**Rattus norvegicus Semaphorin-4A (Sema4a)**

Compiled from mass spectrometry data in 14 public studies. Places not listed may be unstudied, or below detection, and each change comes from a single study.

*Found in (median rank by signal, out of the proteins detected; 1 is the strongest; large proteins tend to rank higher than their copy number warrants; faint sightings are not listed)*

* bronchoalveolar lavage fluid | #610 of 1100 (1 study)
* urine | #880 of 1900 (1 study)
* medial amygdala | #2100 of 4500 (1 study)
* frontal cortex | #2500 of 5800 (2 studies, 1700 to 3400)
* hippocampus | #3000 of 5600 (5 studies, 2500 to 4000)
* neurointermediate lobe of pituitary | #3600 of 7800 (1 study)
* spinal cord | #3800 of 6700 (2 studies, 3500 to 4200)

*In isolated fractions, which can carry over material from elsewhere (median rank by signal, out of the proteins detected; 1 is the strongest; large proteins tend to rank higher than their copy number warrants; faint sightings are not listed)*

* frontal cortex, synaptosomes | #1200 of 6700 (1 study)

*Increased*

* lung tissue of rats | 6 h after oleic acid vs before treatment | 1.8× (n=3)
* lung tissue of rats | 24 h after oleic acid vs before treatment | 1.8× (n=3)